**Gallus gallus A0A1D5PVT6, LAM_G_DOMAIN domain-containing protein**

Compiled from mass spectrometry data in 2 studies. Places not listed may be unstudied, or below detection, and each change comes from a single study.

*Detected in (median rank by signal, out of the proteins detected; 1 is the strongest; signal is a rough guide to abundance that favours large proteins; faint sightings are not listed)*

chondrogenic micromass culture [no. 4000 of 5900 (1 study)]

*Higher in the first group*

day 15 vs day 1 of chondrogenic culture [chondrogenic micromass cultures from chicken embryonic limb bud chondroprogenitor cells]: 6.9-fold (n=3)
day 6 vs day 1 of chondrogenic culture [chondrogenic micromass cultures from chicken embryonic limb bud chondroprogenitor cells]: 6.9-fold (n=3)

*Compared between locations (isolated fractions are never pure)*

migrasomes (collagen) vs cell body [Gallus gallus embryo cells]: 2.5-fold higher (n=3)